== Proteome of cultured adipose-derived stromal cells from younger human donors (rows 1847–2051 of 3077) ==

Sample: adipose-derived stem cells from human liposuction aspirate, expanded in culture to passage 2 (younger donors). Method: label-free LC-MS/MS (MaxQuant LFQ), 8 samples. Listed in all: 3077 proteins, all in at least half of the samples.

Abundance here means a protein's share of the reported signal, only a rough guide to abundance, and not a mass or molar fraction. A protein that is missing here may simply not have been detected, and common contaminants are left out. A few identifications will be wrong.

gene,name,share (ppm),seen in
RAB5A,Ras-related protein Rab-5A,47,8/8
MXRA8,Matrix remodeling-associated protein 8,47,8/8
CKB,Creatine kinase B-type,47,8/8
SLC35B2,Adenosine 3'-phospho 5'-phosphosulfate transporter 1,47,8/8
RAB3GAP2,Rab3 GTPase-activating protein non-catalytic subunit,47,8/8
STT3B,Dolichyl-diphosphooligosaccharide--protein glycosyltransferase subunit STT3B,46,8/8
ITGB3,Integrin beta-3,46,8/8
HUWE1,E3 ubiquitin-protein ligase HUWE1,46,8/8
NOP56,Nucleolar protein 56,46,8/8
ACO1,Cytoplasmic aconitate hydratase,46,8/8
MMS19,MMS19 nucleotide excision repair protein homolog,46,8/8
RPL7L1,Ribosomal protein uL30-like,46,7/8
RBFOX2/RBFOX1,RNA binding protein fox-1 homolog 2,46,8/8
ARHGEF17,Rho guanine nucleotide exchange factor 17,46,5/8
ZC3H15,Zinc finger CCCH domain-containing protein 15,46,8/8
RHEB,GTP-binding protein Rheb,46,8/8
ACAD9,"Complex I assembly factor ACAD9, mitochondrial",46,8/8
COMMD8,COMM domain-containing protein 8,46,8/8
EMG1,Ribosomal RNA small subunit methyltransferase NEP1,46,8/8
WASF2,Actin-binding protein WASF2,46,7/8
MICOS13,MICOS complex subunit MIC13,46,8/8
MRPL39,Large ribosomal subunit protein mL39,46,8/8
DDX23,Probable ATP-dependent RNA helicase DDX23,46,8/8
CHMP5,Charged multivesicular body protein 5,46,8/8
RRP12,RRP12-like protein,46,8/8
NT5DC2,5'-nucleotidase domain-containing protein 2,46,8/8
RPA1,Replication protein A 70 kDa DNA-binding subunit,45,8/8
MAGED2,Melanoma-associated antigen D2,45,8/8
MRPL15,Large ribosomal subunit protein uL15m,45,8/8
ASAH1,Acid ceramidase,45,8/8
SLC2A1,"Solute carrier family 2, facilitated glucose transporter member 1",45,8/8
MRPS2,Small ribosomal subunit protein uS2m,45,8/8
MSH2,DNA mismatch repair protein Msh2,45,8/8
NUP37,Nucleoporin Nup37,45,7/8
KGD4,Alpha-ketoglutarate dehydrogenase component 4,45,8/8
ADD3,Gamma-adducin,45,8/8
PPP6C,Serine/threonine-protein phosphatase 6 catalytic subunit,45,8/8
PYCR2,Pyrroline-5-carboxylate reductase 2,45,8/8
RIC8A,Chaperone Ric-8A,45,8/8
RDH11,Retinol dehydrogenase 11,45,7/8
HDAC1,Histone deacetylase 1,45,7/8
ABCD3,ATP-binding cassette sub-family D member 3,45,8/8
ACSL3,Fatty acid CoA ligase Acsl3,45,8/8
TIMP3,Metalloproteinase inhibitor 3,45,7/8
IDH3G,"Isocitrate dehydrogenase [NAD] subunit gamma, mitochondrial",45,8/8
ERC1,ELKS/Rab6-interacting/CAST family member 1,45,8/8
EPHX1,Epoxide hydrolase 1,45,8/8
CTBP2,C-terminal-binding protein 2,45,8/8
TCERG1,Transcription elongation regulator 1,45,8/8
GNPDA1,Glucosamine-6-phosphate deaminase 1,45,8/8
WDR77,Methylosome protein WDR77,45,8/8
FNDC3B,Fibronectin type III domain-containing protein 3B,45,8/8
RAB35,Ras-related protein Rab-35,45,7/8
CDK1,Cyclin-dependent kinase 1,44,6/8
SMC2,Structural maintenance of chromosomes protein 2,44,7/8
NCDN,Neurochondrin,44,5/8
EPS15,Epidermal growth factor receptor substrate 15,44,8/8
CNBP,CCHC-type zinc finger nucleic acid binding protein,44,4/8
CPOX,"Oxygen-dependent coproporphyrinogen-III oxidase, mitochondrial",44,8/8
TECR,Very-long-chain enoyl-CoA reductase,44,8/8
PPIH,Peptidyl-prolyl cis-trans isomerase H,44,7/8
GOLGA4,Golgin subfamily A member 4,44,8/8
FTSJ3,pre-rRNA 2'-O-ribose RNA methyltransferase FTSJ3,44,8/8
DCTN4,Dynactin subunit 4,44,7/8
PWP2,Periodic tryptophan protein 2 homolog,44,8/8
SAMM50,Sorting and assembly machinery component 50 homolog,44,8/8
PMPCB,Mitochondrial-processing peptidase subunit beta,44,8/8
SPAG9,C-Jun-amino-terminal kinase-interacting protein 4,44,8/8
TCEA1,Transcription elongation factor A protein 1,44,8/8
CDC5L,Cell division cycle 5-like protein,44,8/8
ACOX3,Peroxisomal acyl-coenzyme A oxidase 3,44,6/8
SP100,Nuclear autoantigen Sp-100,44,8/8
ZFPL1,Zinc finger protein-like 1,44,8/8
COL4A1,Collagen alpha-1(IV) chain,44,6/8
MAP7D1,MAP7 domain-containing protein 1,44,8/8
HCCS,Holocytochrome c-type synthase,44,7/8
HINT2,Adenosine 5'-monophosphoramidase HINT2,44,6/8
SLC25A12,"Electrogenic aspartate/glutamate antiporter SLC25A12, mitochondrial",44,5/8
QDPR,Dihydropteridine reductase,43,8/8
LMOD1,Leiomodin-1,43,6/8
PLPP3,Phospholipid phosphatase 3,43,8/8
SMN1,Survival motor neuron protein,43,7/8
CARS1,"Cysteine--tRNA ligase, cytoplasmic",43,8/8
SRP19,Signal recognition particle 19 kDa protein,43,7/8
RAP2B,Ras-related protein Rap-2b,43,8/8
LANCL1,Glutathione S-transferase LANCL1,43,8/8
RMDN3,Regulator of microtubule dynamics protein 3,43,6/8
EXOSC7,Exosome complex component RRP42,43,8/8
MAP2K3,Dual specificity mitogen-activated protein kinase kinase 3,43,7/8
TOLLIP,Toll-interacting protein,43,8/8
MRPL50,Large ribosomal subunit protein mL50,43,7/8
POLR2B,DNA-directed RNA polymerase II subunit RPB2,43,7/8
ATP6V1H,V-type proton ATPase subunit H,43,7/8
FAM114A2,Protein FAM114A2,43,8/8
CRKL,Crk-like protein,43,8/8
PAIP1,Polyadenylate-binding protein-interacting protein 1,43,8/8
MRPS28,Small ribosomal subunit protein bS1m,43,8/8
ARHGAP35,Rho GTPase-activating protein 35,43,8/8
PELP1,"Proline-, glutamic acid- and leucine-rich protein 1",43,8/8
LYPLA2,Acyl-protein thioesterase 2,42,8/8
MOXD1,DBH-like monooxygenase protein 1,42,7/8
DIABLO,Diablo IAP-binding mitochondrial protein,42,8/8
CHMP4B,Charged multivesicular body protein 4b,42,6/8
LSM12,Protein LSM12,42,7/8
RECK,Reversion-inducing cysteine-rich protein with Kazal motifs,42,7/8
NSA2,Ribosome biogenesis protein NSA2 homolog,42,7/8
TFCP2,Alpha-globin transcription factor CP2,42,8/8
GTF2F1,General transcription factor IIF subunit 1,42,8/8
TIGAR,"Fructose-2,6-bisphosphatase TIGAR",42,8/8
HNRNPLL,Heterogeneous nuclear ribonucleoprotein L-like,42,8/8
VPS4A,Vacuolar protein sorting-associated protein 4A,42,7/8
DYNLT1,Dynein light chain Tctex-type 1,42,7/8
MYG1,MYG1 exonuclease,42,8/8
CRYZ,Quinone oxidoreductase,42,6/8
GYG1,Glycogenin-1,42,8/8
UBXN4,UBX domain-containing protein 4,42,7/8
AGFG1,Arf-GAP domain and FG repeat-containing protein 1,42,8/8
SEC24B,Protein transport protein Sec24B,42,8/8
NFU1,"NFU1 iron-sulfur cluster scaffold homolog, mitochondrial",42,8/8
SEPHS1,"Selenide, water dikinase 1",42,8/8
TOMM34,Mitochondrial import receptor subunit TOM34,42,8/8
NOL6,Nucleolar protein 6,42,8/8
FLOT2,Flotillin-2,42,8/8
DNAJC13,DnaJ homolog subfamily C member 13,42,7/8
EXOSC2,Exosome complex component RRP4,42,8/8
KIFBP,KIF-binding protein,42,8/8
RAB3GAP1,Rab3 GTPase-activating protein catalytic subunit,42,8/8
NBAS,NBAS subunit of NRZ tethering complex,42,8/8
ZNF326,DBIRD complex subunit ZNF326,42,8/8
RTCA,RNA 3'-terminal phosphate cyclase,42,8/8
TJP1,Tight junction protein 1,41,8/8
SGTB,Small glutamine-rich tetratricopeptide repeat-containing protein beta,41,5/8
BCAS2,Pre-mRNA-splicing factor SPF27,41,8/8
HEATR1,HEAT repeat-containing protein 1,41,8/8
HACD3,Very-long-chain (3R)-3-hydroxyacyl-CoA dehydratase 3,41,7/8
ENO2,Gamma-enolase,41,8/8
SPATS2,Spermatogenesis-associated serine-rich protein 2,41,4/8
SEC61B,Protein transport protein Sec61 subunit beta,41,8/8
ZW10,Centromere/kinetochore protein zw10 homolog,41,8/8
MTA2,Metastasis-associated protein MTA2,41,8/8
ECPAS,Proteasome adapter and scaffold protein ECM29,41,8/8
SAP18,Histone deacetylase complex subunit SAP18,41,8/8
PTGR1,Prostaglandin reductase 1,41,7/8
KCTD12,BTB/POZ domain-containing protein KCTD12,41,8/8
SNX18,Sorting nexin-18,41,8/8
AIP,AH receptor-interacting protein,41,8/8
DDX42,ATP-dependent RNA helicase DDX42,41,7/8
NUP85,Nuclear pore complex protein Nup85,41,8/8
SORBS3,Vinexin,41,7/8
CCDC47,PAT complex subunit CCDC47,41,7/8
EDC3,Enhancer of mRNA-decapping protein 3,41,7/8
UCHL5,Ubiquitin carboxyl-terminal hydrolase isozyme L5,41,8/8
CSNK2A2,Casein kinase II subunit alpha',41,7/8
SEPTIN10,Septin-10,41,8/8
HMOX2,Heme oxygenase 2,41,8/8
HBS1L,HBS1-like protein,41,7/8
HIP1,Huntingtin-interacting protein 1,41,8/8
PSMD10,26S proteasome non-ATPase regulatory subunit 10,41,7/8
NUP88,Nuclear pore complex protein Nup88,41,8/8
PTRHD1,Putative peptidyl-tRNA hydrolase PTRHD1,40,7/8
WASHC2A,WASH complex subunit 2A,40,8/8
PTPN11,Tyrosine-protein phosphatase non-receptor type 11,40,8/8
BUD31,Protein BUD31 homolog,40,8/8
THOP1,Thimet oligopeptidase,40,8/8
DDX20,Probable ATP-dependent RNA helicase DDX20,40,8/8
MEMO1,Protein MEMO1,40,7/8
OCIAD1,OCIA domain-containing protein 1,40,8/8
TOR1A,Torsin-1A,40,8/8
ANO6,Anoctamin-6,40,8/8
TRIP11,Thyroid receptor-interacting protein 11,40,8/8
ME1,NADP-dependent malic enzyme,40,7/8
ME2,"NAD-dependent malic enzyme, mitochondrial",40,8/8
SNX12,Sorting nexin-12,40,8/8
YTHDF2,YTH domain-containing family protein 2,40,8/8
ZNRD2,Protein ZNRD2,40,7/8
PPP2R5D,Serine/threonine-protein phosphatase 2A 56 kDa regulatory subunit delta isoform,40,7/8
AATF,Protein AATF,40,8/8
STRN3,Striatin-3,39,7/8
CD2BP2,CD2 antigen cytoplasmic tail-binding protein 2,39,6/8
NFIC,Nuclear factor 1 C-type,39,8/8
GID8,Glucose-induced degradation protein 8 homolog,39,8/8
PITPNA,Phosphatidylinositol transfer protein alpha isoform,39,7/8
NDUFAF2,NADH dehydrogenase [ubiquinone] 1 alpha subcomplex assembly factor 2,39,7/8
SEH1L,Nucleoporin SEH1,39,8/8
CLPTM1,Putative lipid scramblase CLPTM1,39,8/8
UBA3,NEDD8-activating enzyme E1 catalytic subunit,39,8/8
CIAPIN1,Anamorsin,39,8/8
BCS1L,Mitochondrial chaperone BCS1,39,7/8
PLXND1,Plexin-D1,39,7/8
SPECC1L,Cytospin-A,39,8/8
GCSH,"Glycine cleavage system H protein, mitochondrial",39,4/8
UBE4A,Ubiquitin conjugation factor E4 A,39,8/8
AQR,RNA helicase aquarius,39,6/8
CA12,Carbonic anhydrase 12,39,7/8
NUP153,Nuclear pore complex protein Nup153,39,8/8
GLRX,Glutaredoxin-1,39,8/8
PAFAH1B3,Platelet-activating factor acetylhydrolase IB subunit alpha1,39,7/8
MAN2A1,Alpha-mannosidase 2,39,8/8
STAT2,Signal transducer and activator of transcription 2,39,7/8
NRDC,Nardilysin,39,8/8
TBC1D23,TBC1 domain family member 23,39,8/8
SELENOF,Selenoprotein F,39,6/8
PFKM,"ATP-dependent 6-phosphofructokinase, muscle type",39,8/8
MRPL44,Large ribosomal subunit protein mL44,39,8/8
CTNNBL1,Beta-catenin-like protein 1,39,8/8